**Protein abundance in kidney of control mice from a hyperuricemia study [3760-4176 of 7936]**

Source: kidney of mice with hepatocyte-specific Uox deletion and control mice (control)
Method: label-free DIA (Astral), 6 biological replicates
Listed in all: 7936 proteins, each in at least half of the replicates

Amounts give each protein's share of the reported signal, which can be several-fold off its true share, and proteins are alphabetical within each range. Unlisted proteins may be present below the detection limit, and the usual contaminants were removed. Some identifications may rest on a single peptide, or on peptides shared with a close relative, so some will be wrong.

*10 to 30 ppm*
gene_name	protein_name
2310061I04Rik	2310061I04Rik protein
Aars2	Alanine--tRNA ligase, mitochondrial
Acsm3	Acyl-coenzyme A synthetase ACSM3, mitochondrial
Adar	Double-stranded RNA-specific adenosine deaminase
Adcy6	Adenylate cyclase type 6
Adss1	Adenylosuccinate synthetase isozyme 1
Agfg1	Arf-GAP domain and FG repeat-containing protein 1
Agpat1	1-acyl-sn-glycerol-3-phosphate acyltransferase alpha
Aldh1a2	Retinal dehydrogenase 2
Aldh3b1	Aldehyde dehydrogenase family 3 member B1
Ampd3	AMP deaminase 3
Anapc1	Anaphase-promoting complex subunit 1
Ankmy2	Ankyrin repeat and MYND domain-containing protein 2
Ankrd17	Ankyrin repeat domain-containing protein 17
Anks1a	Ankyrin repeat and SAM domain-containing protein 1A
Ap1m2	AP-1 complex subunit mu-2
Ap4e1	AP-4 complex subunit epsilon-1
Aplp2	Amyloid beta precursor like protein 2
Apod	Apolipoprotein D
Appl2	DCC-interacting protein 13-beta
Aqp3	Aquaporin-3
Arg1	Arginase-1
Arhgap24	Rho GTPase-activating protein 24
Arhgap5	Rho GTPase-activating protein 5
Arhgef18	Rho guanine nucleotide exchange factor 18
Arid1a	AT-rich interactive domain-containing protein 1A
Arl2	ADP-ribosylation factor-like protein 2
Arpin	Arpin
Arpp19	cAMP-regulated phosphoprotein 19
Ate1	Arginyl-tRNA--protein transferase 1
Atg4b	Cysteine protease ATG4B
Baz1b	Tyrosine-protein kinase BAZ1B
Bcl7c	B-cell CLL/lymphoma 7 protein family member C
Bclaf1	Bcl-2-associated transcription factor 1
Bend5	BEN domain-containing protein 5
Bicd2	Protein bicaudal D homolog 2
Birc6	Dual E2 ubiquitin-conjugating enzyme/E3 ubiquitin-protein ligase BIRC6
Bloc1s3	Biogenesis of lysosome-related organelles complex 1 subunit 3
Bri3bp	BRI3-binding protein
Bst2	Bone marrow stromal antigen 2
Bzw2	eIF5-mimic protein 1
C1qc	Complement C1q subcomponent subunit C
C5	Complement C5
Cacna1g	Calcium channel, voltage-dependent, T type, alpha 1G subunit
Cacna2d1	Voltage-dependent calcium channel subunit alpha-2/delta-1
Cad	Multifunctional protein CAD
Ccdc124	Coiled-coil domain-containing protein 124
Ccdc180	Coiled-coil domain containing 180
Ccdc25	Coiled-coil domain-containing protein 25
Cdc40	Pre-mRNA-processing factor 17
Cdc42bpa	Serine/threonine-protein kinase MRCK alpha
Cdc42bpg	Serine/threonine-protein kinase MRCK gamma
Cdk11b	Cyclin-dependent kinase 11B
Cdk5rap3	CDK5 regulatory subunit-associated protein 3
Cdkn2aip	CDKN2A-interacting protein
Cdkn2c	Cyclin-dependent kinase 4 inhibitor C
Cdv3	Protein CDV3
Cebpzos	Protein CEBPZOS
Cfhr4	Complement factor H-related protein C
Chid1	Chitinase domain-containing protein 1
Ciao1	Probable cytosolic iron-sulfur protein assembly protein CIAO1
Clcn4	H(+)/Cl(-) exchange transporter 4
Clcn5	H(+)/Cl(-) exchange transporter 5
Cldnd1	Claudin domain-containing protein 1
Clip1	CAP-Gly domain-containing linker protein 1
Clns1a	Methylosome subunit pICln
Cnksr3	Connector enhancer of kinase suppressor of ras 3
Cnnm2	Metal transporter CNNM2
Cnp	2',3'-cyclic-nucleotide 3'-phosphodiesterase
Cog2	Conserved oligomeric Golgi complex subunit 2
Commd6	COMM domain-containing protein 6
Coq2	4-hydroxybenzoate polyprenyltransferase, mitochondrial
Cplx2	Complexin-2
Cpn1	Carboxypeptidase N catalytic chain
Cpsf3	Cleavage and polyadenylation specificity factor subunit 3
Csk	Tyrosine-protein kinase CSK
Csnk1a1	Casein kinase I isoform alpha
Ctnnbl1	Beta-catenin-like protein 1
Ctps2	CTP synthase 2
Cul4a	Cullin-4A
Cyb561d2	Transmembrane reductase CYB561D2
Cybb	NADPH oxidase 2
Cyp11b1	steroid 11beta-monooxygenase
Cyp24a1	1,25-dihydroxyvitamin D(3) 24-hydroxylase, mitochondrial
Cyp2d12	Cytochrome P450
Daam1	Disheveled-associated activator of morphogenesis 1
Dapk1	Death-associated protein kinase 1
Dapk3	Death-associated protein kinase 3
Dcaf7	DDB1- and CUL4-associated factor 7
Dctn4	Dynactin subunit 4
Deptor	DEP domain-containing mTOR-interacting protein
Dffa	DNA fragmentation factor subunit alpha
Dis3l2	DIS3-like exonuclease 2
Dnaaf10	Dynein axonemal assembly factor 10
Dnajb2	DnaJ homolog subfamily B member 2
Dnajc7	DnaJ homolog subfamily C member 7
Dnase1	Deoxyribonuclease-1
Dnmbp	Dynamin-binding protein
Dpm3	Dolichol-phosphate mannosyltransferase subunit 3
Dpp9	Dipeptidyl peptidase 9
Dusp23	Dual specificity protein phosphatase 23
Dync1li2	Cytoplasmic dynein 1 light intermediate chain 2
Dync2h1	Cytoplasmic dynein 2 heavy chain 1
Dync2i1	Cytoplasmic dynein 2 intermediate chain 1
Ece1	Endothelin-converting enzyme 1
Ecm1	Extracellular matrix protein 1
Edc4	Enhancer of mRNA-decapping protein 4
Eif2b3	Eukaryotic translation initiation factor 2B, subunit 3
Eif4g3	Eukaryotic translation initiation factor 4 gamma 3
Emcn	Endomucin
Eml3	Echinoderm microtubule-associated protein-like 3
Enpp6	Glycerophosphocholine cholinephosphodiesterase ENPP6
Ephb4	Ephrin type-B receptor 4
Eras	GTPase ERas
Ergic2	Endoplasmic reticulum-Golgi intermediate compartment protein 2
Erlec1	Endoplasmic reticulum lectin 1
Esyt2	Extended synaptotagmin-2
Etnk1	Ethanolamine kinase 1
Exosc7	Exosome complex exonuclease RRP42
Faah	Fatty-acid amide hydrolase 1
Fadd	FAS-associated death domain protein
Faf1	FAS-associated factor 1
Fam20b	Glycosaminoglycan xylosylkinase
Farp2	FERM, ARHGEF and pleckstrin domain-containing protein 2
Fbxo3	F-box only protein 3
Fbxo7	F-box only protein 7
Fermt1	Fermitin family homolog 1
Ferry3	FERRY endosomal RAB5 effector complex subunit 3
Fkbp11	Peptidyl-prolyl cis-trans isomerase FKBP11
Fndc3a	Fibronectin type-III domain-containing protein 3A
Fsip2	Fibrous sheath-interacting protein 2
Fuca2	Plasma alpha-L-fucosidase
Fyco1	FYVE and coiled-coil domain-containing protein 1
Gabarapl2	Gamma-aminobutyric acid receptor-associated protein-like 2
Gatb	Glutamyl-tRNA(Gln) amidotransferase subunit B, mitochondrial
Gatd3a	Glutamine amidotransferase like class 1 domain containing 3A
Gca	Grancalcin
Gipc1	PDZ domain-containing protein GIPC1
Gltp	Glycolipid transfer protein
Gmip	GEM-interacting protein
Gmppa	Mannose-1-phosphate guanylyltransferase regulatory subunit alpha
Gne	Bifunctional UDP-N-acetylglucosamine 2-epimerase/N-acetylmannosamine kinase
Gng2	Guanine nucleotide-binding protein G(I)/G(S)/G(O) subunit gamma-2
Gnl1	Guanine nucleotide-binding protein-like 1
Golga3	Golgin subfamily A member 3
Golph3	Golgi phosphoprotein 3
Gpaa1	GPI-anchor transamidase component GPAA1
Gpld1	Phosphatidylinositol-glycan-specific phospholipase D
Grcc10	Protein C10
Grm1	Metabotropic glutamate receptor 1
Grsf1	G-rich sequence factor 1
Gstm7	Glutathione S-transferase Mu 7
Gys1	Glycogen [starch] synthase, muscle
H2-Ab1	H-2 class II histocompatibility antigen, A beta chain
Hdac2	Histone deacetylase 2
Hectd3	E3 ubiquitin-protein ligase HECTD3
Herc2	E3 ubiquitin-protein ligase HERC2
Hkdc1	Hexokinase HKDC1
Hook1	Protein Hook homolog 1
Hsd3b6	3 beta-hydroxysteroid dehydrogenase/Delta 5-->4-isomerase type 6
Hycc2	Hyccin 2
Hypk	Huntingtin-interacting protein K
Idnk	Probable gluconokinase
Igbp1	Immunoglobulin-binding protein 1
Igfbp2	Insulin-like growth factor-binding protein 2
Igkv12-46	Immunoglobulin kappa variable 12-46
Igkv14-100	Immunoglobulin kappa chain variable 14-100
Igkv19-93	Immunoglobulin kappa chain variable 19-93
Igkv5-43	Immunoglobulin kappa chain variable 5-43
Igkv6-23	Immunoglobulin kappa variable 6-23
Iglv3	Immunoglobulin lambda variable 3
Igtp	Immunity-related GTPase family M protein 3
Ikbkb	Inhibitor of nuclear factor kappa-B kinase subunit beta
Inpp5k	Inositol polyphosphate 5-phosphatase K
Irgq	Immunity-related GTPase family Q protein
Isg20	Interferon-stimulated gene 20 kDa protein
Isoc2b	Isochorismatase domain-containing protein 2B
Itch	E3 ubiquitin-protein ligase Itchy
Itga5	Integrin alpha-5
Itgam	Integrin alpha-M
Itgb4	Integrin beta-4
Itprid2	Protein ITPRID2
Itsn2	Intersectin-2
Kank2	KN motif and ankyrin repeat domain-containing protein 2
Kank4	KN motif and ankyrin repeat domain-containing protein 4
Kcmf1	E3 ubiquitin-protein ligase KCMF1
Lamtor4	Ragulator complex protein LAMTOR4
Larp1	La-related protein 1
Lcmt1	Leucine carboxyl methyltransferase 1
Ldb3	LIM domain-binding protein 3
Lemd2	LEM domain-containing protein 2
Lias	Lipoyl synthase, mitochondrial
Lipe	Hormone-sensitive lipase
Lman2l	VIP36-like protein
Lnpep	Leucyl-cystinyl aminopeptidase
Lrrc57	Leucine-rich repeat-containing protein 57
Lss	Lanosterol synthase
Luc7l3	Luc7-like protein 3
Lxn	Latexin
Lyrm7	Complex III assembly factor LYRM7
Map1s	Microtubule-associated protein 1S
Map2k6	Dual specificity mitogen-activated protein kinase kinase 6
Map7	Ensconsin
Mapkbp1	Mitogen-activated protein kinase-binding protein 1
Marchf5	E3 ubiquitin-protein ligase MARCHF5
Mars2	Methionine--tRNA ligase, mitochondrial
Mat1a	S-adenosylmethionine synthase isoform type-1
Mblac2	Acyl-coenzyme A thioesterase MBLAC2
Mbp	Myelin basic protein
Mertk	Tyrosine-protein kinase Mer
Metap1d	Methionine aminopeptidase 1D, mitochondrial
Mgat1	Alpha-1,3-mannosyl-glycoprotein 2-beta-N-acetylglucosaminyltransferase
Mms19	MMS19 nucleotide excision repair protein homolog
Mreg	Melanoregulin
Mrpl35	Large ribosomal subunit protein bL35m
Mrpl40	Large ribosomal subunit protein mL40
Msrb1	Methionine-R-sulfoxide reductase B1
Mtif2	Translation initiation factor IF-2, mitochondrial
Mtmr12	Myotubularin-related protein 12
Mtmr2	Phosphatidylinositol-3,5-bisphosphate 3-phosphatase MTMR2
Mtpap	Poly(A) RNA polymerase, mitochondrial
Mtr	Methionine synthase
Mtrf1	Peptide chain release factor 1, mitochondrial
Myl1	Myosin light chain 1/3, skeletal muscle isoform
Myo15b	Myosin XVB
Myo19	Unconventional myosin-XIX
Naaa	N-acylethanolamine-hydrolyzing acid amidase
Nars2	Asparaginyl-tRNA synthetase
Nasp	Nuclear autoantigenic sperm protein
Nbas	Neuroblastoma amplified sequence
Nck1	SH2/SH3 adapter protein Nck1
Ndufaf5	Arginine-hydroxylase NDUFAF5, mitochondrial
Ndufaf6	NADH dehydrogenase (ubiquinone) complex I, assembly factor 6
Nectin3	Nectin-3
Nes	Nestin
Ngly1	Peptide-N(4)-(N-acetyl-beta-glucosaminyl)asparagine amidase
Nherf4	Na(+)/H(+) exchange regulatory cofactor NHE-RF4
Nisch	Nischarin
Nkiras2	NF-kappa-B inhibitor-interacting Ras-like protein 2
Nmt2	Glycylpeptide N-tetradecanoyltransferase 2
Nob1	RNA-binding protein NOB1
Nol11	Nucleolar protein 11
Nr2f2	COUP transcription factor 2
Nrp1	Neuropilin-1
Nsun2	RNA cytosine C(5)-methyltransferase NSUN2
Nup107	Nuclear pore complex protein Nup107
Nup62	Nuclear pore glycoprotein p62
Nvl	Nuclear valosin-containing protein-like
Nxf1	Nuclear RNA export factor 1
Nxt1	NTF2-related export protein 1
Ociad2	OCIA domain-containing protein 2
Odr4	Protein odr-4 homolog
Or5d38	Olfactory receptor
Orc3	Origin recognition complex subunit 3
P01654	Ig kappa chain V-III region PC 2880/PC 1229
P2rx4	P2X purinoceptor 4
Pard3	Partitioning defective 3 homolog
Parp2	Poly [ADP-ribose] polymerase 2
Pars2	Probable proline--tRNA ligase, mitochondrial
Pdf	Peptide deformylase, mitochondrial
Pdgfrb	Platelet-derived growth factor receptor beta
Pdlim1	PDZ and LIM domain protein 1
Pdzd11	PDZ domain-containing protein 11
Pex5	Peroxisomal targeting signal 1 receptor
Pf4	Platelet factor 4
Pgam5	Serine/threonine-protein phosphatase PGAM5, mitochondrial
Pggt1b	Geranylgeranyl transferase type-1 subunit beta
Phgdh	D-3-phosphoglycerate dehydrogenase
Phldb2	Pleckstrin homology-like domain family B member 2
Phykpl	5-phosphohydroxy-L-lysine phospho-lyase
Pigt	GPI-anchor transamidase component PIGT
Plcd3	1-phosphatidylinositol 4,5-bisphosphate phosphodiesterase delta-3
Plin1	Perilipin-1
Pnkd	Probable thioesterase PNKD
Poglut1	Protein O-glucosyltransferase 1
Poglut3	Protein O-glucosyltransferase 3
Polr2c	DNA-directed RNA polymerase II subunit RPB3
Polr2h	DNA-directed RNA polymerases I, II, and III subunit RPABC3
Polr2i	DNA-directed RNA polymerase II subunit RPB9
Pon2	Serum paraoxonase/arylesterase 2
Ppfia1	Ppfia1 protein
Ppfibp2	Liprin-beta-2
Ppp2cb	Serine/threonine-protein phosphatase 2A catalytic subunit beta isoform
Ppp4r3a	Serine/threonine-protein phosphatase 4 regulatory subunit 3A
Pptc7	Protein phosphatase PTC7 homolog
Prkaa1	5'-AMP-activated protein kinase catalytic subunit alpha-1
Prkab1	5'-AMP-activated protein kinase subunit beta-1
Prkce	Protein kinase C epsilon type
Prmt1	Protein arginine N-methyltransferase 1
Prpf18	Pre-mRNA-splicing factor 18
Prpf3	U4/U6 small nuclear ribonucleoprotein Prp3
Prpf40a	Pre-mRNA-processing factor 40 homolog A
Psmg1	Proteasome assembly chaperone 1
Pspc1	Paraspeckle component 1
Ptcd1	Pentatricopeptide repeat-containing protein 1, mitochondrial
Ptgr1	Prostaglandin reductase 1
Ptp4a2	Protein tyrosine phosphatase type IVA 2
Ptpn23	Tyrosine-protein phosphatase non-receptor type 23
Ptpn9	Tyrosine-protein phosphatase non-receptor type 9
Ptprd	Receptor-type tyrosine-protein phosphatase delta
Pycard	Apoptosis-associated speck-like protein containing a CARD
Q5EBG8	Uncharacterized protein C1orf50 homolog
Rab4a	Ras-related protein Rab-4A
Rabgap1l	Rab GTPase-activating protein 1-like
Rabggtb	Geranylgeranyl transferase type-2 subunit beta
Ralbp1	RalA-binding protein 1
Ranbp3	Ran-binding protein 3
Raver1	Ribonucleoprotein PTB-binding 1
Rbpms2	RNA-binding protein with multiple splicing 2
Rcn2	Reticulocalbin-2
Rela	Transcription factor p65
Rhob	Rho-related GTP-binding protein RhoB
Ric8a	Chaperone Ric-8A
Rimoc1	RAB7A-interacting MON1-CCZ1 complex subunit 1
Rpap3	RNA polymerase II-associated protein 3
Rpp30	Ribonuclease P protein subunit p30
Rprd1b	Regulation of nuclear pre-mRNA domain-containing protein 1B
Rrp1	Ribosomal RNA processing protein 1 homolog A
RtcA	RNA 3'-terminal phosphate cyclase
Sart1	U4/U6.U5 tri-snRNP-associated protein 1
Sbf1	Myotubularin-related protein 5
Scrt1	Transcriptional repressor scratch 1
Sdf2	Stromal cell-derived factor 2
Sel1l	Protein sel-1 homolog 1
Serpina10	Protein Z-dependent protease inhibitor
Serpind1	Heparin cofactor 2
Sf3a2	Splicing factor 3A subunit 2
Sgpp1	Sphingosine-1-phosphate phosphatase 1
Sh3glb1	Endophilin-B1
Shroom3	Protein Shroom3
Skic2	Superkiller complex protein 2
Slc12a2	Solute carrier family 12 member 2
Slc12a9	Solute carrier family 12 member 9
Slc16a4	Monocarboxylate transporter 5
Slc19a1	Reduced folate transporter
Slc1a5	Neutral amino acid transporter B(0)
Slc22a28	Predicted gene, EG434674
Slc25a30	Kidney mitochondrial carrier protein 1
Slc30a1	Proton-coupled zinc antiporter SLC30A1
Slc31a1	High affinity copper uptake protein 1
Slc7a7	Y+L amino acid transporter 1
Slfn8	Schlafen family member 8
Smc5	Structural maintenance of chromosomes protein 5
Smim12	Small integral membrane protein 12
Smim26	Gene model 561, (NCBI)
Snap47	Synaptosomal-associated protein 47
Snx29	Sorting nexin-29
Spart	Spartin
Specc1	Cytospin-B
Specc1l	Cytospin-A
Spen	Msx2-interacting protein
Sphk2	Sphingosine kinase 2
Spp1	Osteopontin
Sptlc1	Serine palmitoyltransferase 1
Sptlc2	Serine palmitoyltransferase 2
Sqstm1	Sequestosome-1
Srm	Spermidine synthase
Srp9	Signal recognition particle 9 kDa protein
Srpk2	SRSF protein kinase 2
Ssu72	RNA polymerase II subunit A C-terminal domain phosphatase SSU72
Stat5b	Signal transducer and activator of transcription 5B
Stmn1	Stathmin
Ston2	Stonin-2
Strn	Striatin
Stx6	Syntaxin-6
Stxbp1	Syntaxin-binding protein 1
Tapbpl	Tapasin-related protein
Tatdn1	Deoxyribonuclease TATDN1
Tbc1d23	TBC1 domain family member 23
Tbc1d9b	TBC1 domain family member 9B
Tbl1x	F-box-like/WD repeat-containing protein TBL1X
Tecpr1	Tectonin beta-propeller repeat-containing protein 1
Tfeb	Transcription factor EB
Tgfb1i1	Transforming growth factor beta-1-induced transcript 1 protein
Timm10b	Mitochondrial import inner membrane translocase subunit Tim10 B
Timm17a	Mitochondrial import inner membrane translocase subunit Tim17-A
Tmbim6	Bax inhibitor 1
Tmed1	Transmembrane emp24 domain-containing protein 1
Tmem177	Transmembrane protein 177
Tmem245	Transmembrane protein 245
Tnks1bp1	182 kDa tankyrase-1-binding protein
Tom1	Target of Myb1 membrane trafficking protein
Top3b	DNA topoisomerase 3-beta-1
Tor1b	Torsin-1B
Trappc5	Trafficking protein particle complex subunit 5
Trim13	E3 ubiquitin-protein ligase TRIM13
Trim56	E3 ubiquitin-protein ligase TRIM56
Trpv4	Transient receptor potential cation channel subfamily V member 4
Uaca	Uveal autoantigen with coiled-coil domains and ankyrin repeats
Uba6	Ubiquitin-like modifier-activating enzyme 6
Ube2b	Ubiquitin-conjugating enzyme E2 B
Ube2j1	Ubiquitin-conjugating enzyme E2 J1
Ufsp1	Ufm1-specific protease 1
Ugt1a6	UDP-glucuronosyltransferase 1A6
Ugt2b38	UDP glucuronosyltransferase 2 family, polypeptide B38
Uros	Uroporphyrinogen-III synthase
Usp25	Ubiquitin carboxyl-terminal hydrolase 25
Vkorc1l1	Vitamin K epoxide reductase complex subunit 1-like protein 1
Vps13c	Intermembrane lipid transfer protein VPS13C
Vps13d	Vacuolar protein sorting 13D
Vps16	Vacuolar protein sorting-associated protein 16 homolog
Vps28	Vacuolar protein sorting-associated protein 28 homolog
Vps50	Syndetin
Vps53	Vacuolar protein sorting-associated protein 53 homolog
Vrk3	Serine/threonine-protein kinase VRK3
Wasl	Actin nucleation-promoting factor WASL
Wdfy3	WD repeat and FYVE domain-containing protein 3
Wdfy4	WD repeat- and FYVE domain-containing protein 4
Wdr45b	WD repeat domain phosphoinositide-interacting protein 3
Wdr82	WD repeat-containing protein 82
Wipi2	WD repeat domain phosphoinositide-interacting protein 2
Ybx3	Y-box-binding protein 3
Yipf6	Protein YIPF6
Zc3hc1	Zinc finger C3HC-type protein 1
Zfand1	AN1-type zinc finger protein 1
Zmynd8	Zinc finger, MYND-type containing 8
Znf654	Zinc finger protein 654